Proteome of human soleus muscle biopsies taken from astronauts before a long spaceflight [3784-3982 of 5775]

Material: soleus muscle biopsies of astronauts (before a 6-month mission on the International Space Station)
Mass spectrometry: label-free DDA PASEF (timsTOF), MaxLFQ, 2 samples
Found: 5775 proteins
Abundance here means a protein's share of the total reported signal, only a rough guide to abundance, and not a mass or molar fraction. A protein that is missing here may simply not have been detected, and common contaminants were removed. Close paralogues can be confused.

Gene	Accession	Description	Abundance (ppm)	Detected in
PLXNB2	O15031	Plexin-B2	11	2/2
ZDHHC5	Q9C0B5	Palmitoyltransferase ZDHHC5	11	1/2
KCTD12	Q96CX2	BTB/POZ domain-containing protein KCTD12	11	2/2
POGLUT1	Q8NBL1	Protein O-glucosyltransferase 1	11	1/2
CARNS1	A5YM72	Carnosine synthase 1	11	2/2
GORASP2	Q9H8Y8	Golgi reassembly-stacking protein 2	11	2/2
MED13L	Q71F56	Mediator of RNA polymerase II transcription subunit 13-like	11	1/2
AAR2	Q9Y312	Protein AAR2 homolog	11	1/2
ARHGEF11	O15085	Rho guanine nucleotide exchange factor 11	10	1/2
MRPS21	P82921	Small ribosomal subunit protein bS21m	10	2/2
COPA	P53621	Coatomer subunit alpha	10	2/2
AP2M1	Q96CW1	AP-2 complex subunit mu	10	2/2
YTHDF2	Q9Y5A9	YTH domain-containing family protein 2	10	2/2
DNAJC10	Q8IXB1	DnaJ homolog subfamily C member 10	10	2/2
ZNHIT2	Q9UHR6	Zinc finger HIT domain-containing protein 2	10	2/2
TSC1	Q92574	Hamartin	10	1/2
WRN	Q14191	Bifunctional 3'-5' exonuclease/ATP-dependent helicase WRN	10	2/2
GLE1	Q53GS7	mRNA export factor GLE1	10	2/2
HTATSF1	O43719	17S U2 SnRNP complex component HTATSF1	10	2/2
PDE2A	O00408	cGMP-dependent 3',5'-cyclic phosphodiesterase	10	1/2
RNF114	Q9Y508	E3 ubiquitin-protein ligase RNF114	10	2/2
AZI2	Q9H6S1	5-azacytidine-induced protein 2	10	1/2
ARL15	Q9NXU5	ADP-ribosylation factor-like protein 15	10	2/2
RIMOC1	A6NDU8	RAB7A-interacting MON1-CCZ1 complex subunit 1	10	2/2
EIF2B2	P49770	Translation initiation factor eIF2B subunit beta	10	2/2
PDCL3	Q9H2J4	Phosducin-like protein 3	10	2/2
Q8IWY7	Q8IWY7	Keratin, type II cytoskeletal 8	10	2/2
PSMG2	Q969U7	Proteasome assembly chaperone 2	10	1/2
TES	Q9UGI8	Testin	10	2/2
TRABD	Q9H4I3	TraB domain-containing protein	10	2/2
GOLM2	Q6P4E1	Protein GOLM2	10	1/2
CCDC47	Q96A33	PAT complex subunit CCDC47	10	2/2
NELFA	Q9H3P2	Negative elongation factor A	10	1/2
FTO	Q9C0B1	Alpha-ketoglutarate-dependent dioxygenase FTO	10	2/2
POFUT1	Q9H488	GDP-fucose protein O-fucosyltransferase 1	10	2/2
DDX47	Q9H0S4	Probable ATP-dependent RNA helicase DDX47	10	1/2
ALKBH1	Q13686	Nucleic acid dioxygenase ALKBH1	10	1/2
DHTKD1	Q96HY7	2-oxoadipate dehydrogenase complex component E1	10	1/2
NOS1	P29475	Nitric oxide synthase 1	10	2/2
SLC3A2	P08195	Amino acid transporter heavy chain SLC3A2	10	2/2
ALG13	Q9NP73	UDP-N-acetylglucosamine transferase subunit ALG13	10	1/2
TTL	Q8NG68	Tubulin--tyrosine ligase	10	1/2
BPIFA1	Q9NP55	BPI fold-containing family A member 1	10	1/2
NUP160	Q12769	Nuclear pore complex protein Nup160	10	2/2
VWA1	J3QLP3	von Willebrand factor A domain containing 1	10	2/2
TJP1	Q07157	Tight junction protein 1	10	2/2
SLC35A4	L0R6Q1	SLC35A4 upstream open reading frame protein	10	1/2
SNRPF	P62306	Small nuclear ribonucleoprotein F	10	2/2
CBL	P22681	E3 ubiquitin-protein ligase CBL	10	1/2
MDC1	Q14676	Mediator of DNA damage checkpoint protein 1	10	1/2
BRD9	Q9H8M2	Bromodomain-containing protein 9	10	1/2
PLCD1	P51178	1-phosphatidylinositol 4,5-bisphosphate phosphodiesterase delta-1	10	2/2
ZMPSTE24	O75844	CAAX prenyl protease 1 homolog	10	2/2
RUFY3	Q7L099	Protein RUFY3	10	2/2
GAN	Q9H2C0	Gigaxonin	10	1/2
EPG5	Q9HCE0	Ectopic P granules protein 5 homolog	10	2/2
APBB2	Q92870	Amyloid beta precursor protein binding family B member 2	10	2/2
SACM1L	Q9NTJ5	Phosphatidylinositol-3-phosphatase SAC1	10	2/2
ZC3H11A	O75152	Zinc finger CCCH domain-containing protein 11A	10	2/2
PKLR	P30613	Pyruvate kinase PKLR	10	2/2
EFEMP1	Q12805	EGF-containing fibulin-like extracellular matrix protein 1	10	1/2
GNL1	P36915	Guanine nucleotide-binding protein-like 1	10	1/2
LCLAT1	Q6UWP7	Lysocardiolipin acyltransferase 1	10	2/2
TRAPPC4	Q9Y296	Trafficking protein particle complex subunit 4	10	1/2
FSD2	A1L4K1	Fibronectin type III and SPRY domain-containing protein 2	10	2/2
DHX37	Q8IY37	Probable ATP-dependent RNA helicase DHX37	10	2/2
CAMSAP1	Q5T5Y3	Calmodulin-regulated spectrin-associated protein 1	10	1/2
CAPN7	Q9Y6W3	Calpain-7	10	2/2
SSC5D	A1L4H1	Soluble scavenger receptor cysteine-rich domain-containing protein SSC5D	10	1/2
GBP1	P32455	Guanylate-binding protein 1	10	2/2
UBE4B	O95155	Ubiquitin conjugation factor E4 B	10	1/2
TOR1A	O14656	Torsin-1A	10	2/2
TK1	P04183	Thymidine kinase, cytosolic	10	2/2
PTP4A2/PTP4A1	Q12974	Protein tyrosine phosphatase type IVA 2	10	2/2
RPS23	P62266	Small ribosomal subunit protein uS12	10	1/2
USP39	Q53GS9	Ubiquitin carboxyl-terminal hydrolase 39	10	2/2
SLC16A3	O15427	Monocarboxylate transporter 4	10	2/2
CEP192	Q8TEP8	Centrosomal protein of 192 kDa	10	1/2
SUZ12	Q15022	Polycomb protein SUZ12	10	1/2
HEATR1	Q9H583	HEAT repeat-containing protein 1	10	2/2
CYP4V2	Q6ZWL3	Cytochrome P450 4V2	9.9	1/2
PHF5A	Q7RTV0	PHD finger-like domain-containing protein 5A	9.9	1/2
ARHGEF1	Q92888	Rho guanine nucleotide exchange factor 1	9.9	2/2
REEP3	Q6NUK4	Receptor expression-enhancing protein 3	9.9	2/2
METTL13	Q8N6R0	eEF1A lysine and N-terminal methyltransferase	9.9	2/2
IGFBP7	Q16270	Insulin-like growth factor-binding protein 7	9.9	2/2
TOMM40	O96008	Mitochondrial import receptor subunit TOM40 homolog	9.9	2/2
UHRF1	Q96T88	E3 ubiquitin-protein ligase UHRF1	9.9	2/2
CD93	Q9NPY3	Complement component C1q receptor	9.9	2/2
DDX39A	O00148	ATP-dependent RNA helicase DDX39A	9.9	1/2
MRPS24	Q96EL2	Small ribosomal subunit protein uS3m	9.9	1/2
MARCHF5	Q9NX47	E3 ubiquitin-protein ligase MARCHF5	9.9	2/2
PWP1	Q13610	Periodic tryptophan protein 1 homolog	9.9	2/2
CIAPIN1	Q6FI81	Anamorsin	9.8	2/2
SMAD2	Q15796	Mothers against decapentaplegic homolog 2	9.8	1/2
HIF1AN	Q9NWT6	Hypoxia-inducible factor 1-alpha inhibitor	9.8	2/2
EBF2	Q9HAK2	Transcription factor COE2	9.8	2/2
QTRT1	Q9BXR0	Queuine tRNA-ribosyltransferase catalytic subunit 1	9.8	2/2
UBR4	Q5T4S7	E3 ubiquitin-protein ligase UBR4	9.8	2/2
SLC27A1	Q6PCB7	Long-chain fatty acid transport protein 1	9.8	2/2
ZW10	O43264	Centromere/kinetochore protein zw10 homolog	9.8	2/2
TMEM214	Q6NUQ4	Transmembrane protein 214	9.8	2/2
KLKB1	P03952	Plasma kallikrein	9.8	1/2
DEPTOR	Q8TB45	DEP domain-containing mTOR-interacting protein	9.8	1/2
RABGEF1	Q9UJ41	Rab5 GDP/GTP exchange factor	9.8	2/2
ARFIP2	P53365	Arfaptin-2	9.8	1/2
ACE	P12821	Angiotensin-converting enzyme	9.7	2/2
MRPL1	Q9BYD6	Large ribosomal subunit protein uL1m	9.7	2/2
SCAMP4	Q969E2	Secretory carrier-associated membrane protein 4	9.7	1/2
RAB27B	O00194	Ras-related protein Rab-27B	9.7	1/2
SDCCAG8	Q86SQ7	Serologically defined colon cancer antigen 8	9.7	1/2
TSPYL1	Q9H0U9	Testis-specific Y-encoded-like protein 1	9.7	1/2
RPS6KA5	O75582	Ribosomal protein S6 kinase alpha-5	9.7	2/2
DDOST	P39656	Dolichyl-diphosphooligosaccharide--protein glycosyltransferase 48 kDa subunit	9.7	2/2
MRPL16	Q9NX20	Large ribosomal subunit protein uL16m	9.7	1/2
NOC3L	Q8WTT2	Nucleolar complex protein 3 homolog	9.7	1/2
CKAP4	Q07065	Cytoskeleton-associated protein 4	9.7	2/2
SULT1A4/SULT1A3	P0DMN0	Sulfotransferase 1A4	9.6	2/2
SRPX	P78539	Sushi repeat-containing protein SRPX	9.6	1/2
MAGOH/MAGOHB	P61326	Protein mago nashi homolog	9.6	2/2
CTDSP2	O14595	Carboxy-terminal domain RNA polymerase II polypeptide A small phosphatase 2	9.6	1/2
CNBP	P62633	CCHC-type zinc finger nucleic acid binding protein	9.6	1/2
EXOSC3	Q9NQT5	Exosome complex component RRP40	9.6	2/2
SEC14L1	Q92503	SEC14-like protein 1	9.6	1/2
SERINC1	Q9NRX5	Serine incorporator 1	9.6	2/2
PYGB	P11216	Glycogen phosphorylase, brain form	9.6	2/2
ENG	P17813	Endoglin	9.6	2/2
ELAC2	Q9BQ52	Zinc phosphodiesterase ELAC protein 2	9.6	2/2
UBE2Z	Q9H832	Ubiquitin-conjugating enzyme E2 Z	9.6	2/2
SLC2A3/SLC2A14	P11169	Solute carrier family 2, facilitated glucose transporter member 3	9.6	1/2
ITCH	Q96J02	E3 ubiquitin-protein ligase Itchy homolog	9.6	2/2
RPL13A/RPL13AP3	P40429	Large ribosomal subunit protein uL13	9.6	2/2
SMS	P52788	Spermine synthase	9.6	2/2
CARM1	Q86X55	Histone-arginine methyltransferase CARM1	9.6	2/2
HLTF	Q14527	Helicase-like transcription factor	9.5	1/2
C1QB	P02746	Complement C1q subcomponent subunit B	9.5	2/2
GNB2	P62879	Guanine nucleotide-binding protein G(I)/G(S)/G(T) subunit beta-2	9.5	2/2
DERL1	Q9BUN8	Derlin-1	9.5	1/2
MAPRE1	Q15691	Microtubule-associated protein RP/EB family member 1	9.5	2/2
DCPS	Q96C86	m7GpppX diphosphatase	9.5	2/2
MYH10	P35580	Myosin-10	9.5	2/2
CTTNBP2NL	Q9P2B4	CTTNBP2 N-terminal-like protein	9.5	2/2
RRAD	P55042	GTP-binding protein RAD	9.5	2/2
SLC38A5	Q8WUX1	Sodium-coupled neutral amino acid transporter 5	9.5	1/2
NT5DC3	Q86UY8	5'-nucleotidase domain-containing protein 3	9.5	2/2
DDX21	Q9NR30	Nucleolar RNA helicase 2	9.5	2/2
C11orf68	Q9H3H3	UPF0696 protein C11orf68	9.5	1/2
SNRNP27	Q8WVK2	U4/U6.U5 small nuclear ribonucleoprotein 27 kDa protein	9.5	1/2
IQSEC1	Q6DN90	IQ motif and SEC7 domain-containing protein 1	9.5	1/2
METTL14	Q9HCE5	N(6)-adenosine-methyltransferase non-catalytic subunit METTL14	9.5	2/2
VWF	P04275	von Willebrand factor	9.5	2/2
ZNF384	Q8TF68	Zinc finger protein 384	9.4	2/2
C1R	P00736	Complement C1r subcomponent	9.4	1/2
ALG1	Q9BT22	Chitobiosyldiphosphodolichol beta-mannosyltransferase	9.4	2/2
HEXB	P07686	Beta-hexosaminidase subunit beta	9.4	2/2
RHOBTB3	O94955	Rho-related BTB domain-containing protein 3	9.4	1/2
FUT11	Q495W5	GDP-fucose protein O-fucosyltransferase 4	9.4	1/2
TBC1D22A	Q8WUA7	TBC1 domain family member 22A	9.4	2/2
DGKA	P23743	Diacylglycerol kinase alpha	9.4	1/2
CNPY4	Q8N129	Protein canopy homolog 4	9.4	2/2
MRPL58	Q14197	Large ribosomal subunit protein mL62	9.4	2/2
SRSF4	Q08170	Serine/arginine-rich splicing factor 4	9.4	2/2
TBC1D2B	Q9UPU7	TBC1 domain family member 2B	9.4	1/2
RPF2	Q9H7B2	Ribosome production factor 2 homolog	9.4	2/2
PDIA5	Q14554	Protein disulfide-isomerase A5	9.4	2/2
PRMT5	O14744	Protein arginine N-methyltransferase 5	9.3	2/2
VPS13B	Q7Z7G8	Intermembrane lipid transfer protein VPS13B	9.3	1/2
HMGCL	P35914	Hydroxymethylglutaryl-CoA lyase, mitochondrial	9.3	2/2
M6PR	P20645	Cation-dependent mannose-6-phosphate receptor	9.3	2/2
MECP2	P51608	Methyl-CpG-binding protein 2	9.3	2/2
ZEB2	O60315	Zinc finger E-box-binding homeobox 2	9.3	1/2
RAB1A	P62820	Ras-related protein Rab-1A	9.3	2/2
RUVBL2	Q9Y230	RuvB-like 2	9.3	2/2
PCDHGA3/PCDHGA1/PCDHGA2/…	Q9Y5H0	Protocadherin gamma-A3	9.3	1/2
SVIP	Q8NHG7	Small VCP/p97-interacting protein	9.3	1/2
RBM28	Q9NW13	RNA-binding protein 28	9.3	2/2
SPARC	P09486	SPARC	9.3	1/2
RPL12	P30050	Large ribosomal subunit protein uL11	9.3	2/2
DIS3L2	Q8IYB7	DIS3-like exonuclease 2	9.2	2/2
TOR1AIP1	Q5JTV8	Torsin-1A-interacting protein 1	9.2	2/2
SCAP	Q12770	Sterol regulatory element-binding protein cleavage-activating protein	9.2	1/2
TAOK3	Q9H2K8	Serine/threonine-protein kinase TAO3	9.2	2/2
INTS4	Q96HW7	Integrator complex subunit 4	9.2	1/2
ARPC1A	Q92747	Actin-related protein 2/3 complex subunit 1A	9.2	2/2
BCKDK	O14874	Branched-chain alpha-ketoacid dehydrogenase kinase	9.2	2/2
APLP2	Q06481	Amyloid beta precursor like protein 2	9.2	2/2
PATL1	Q86TB9	Protein PAT1 homolog 1	9.2	1/2
BRCC3	P46736	Lys-63-specific deubiquitinase BRCC36	9.2	2/2
NEMP1	O14524	Nuclear envelope integral membrane protein 1	9.1	1/2
DPF2	Q92785	Zinc finger protein ubi-d4	9.1	1/2
LEO1	Q8WVC0	RNA polymerase-associated protein LEO1	9.1	2/2
TMOD3	Q9NYL9	Tropomodulin-3	9.1	2/2
CRYM	Q14894	Ketimine reductase mu-crystallin	9.1	1/2
ZNF598	Q86UK7	E3 ubiquitin-protein ligase ZNF598	9.1	2/2
LRRFIP1	Q32MZ4	Leucine-rich repeat flightless-interacting protein 1	9.1	2/2
MTAP	Q13126	S-methyl-5'-thioadenosine phosphorylase	9.1	2/2
NCK1	P16333	SH2/SH3 adapter protein NCK1	9	2/2
TBC1D10B	Q4KMP7	TBC1 domain family member 10B	9	1/2
UHRF2	Q96PU4	E3 ubiquitin-protein ligase UHRF2	9	2/2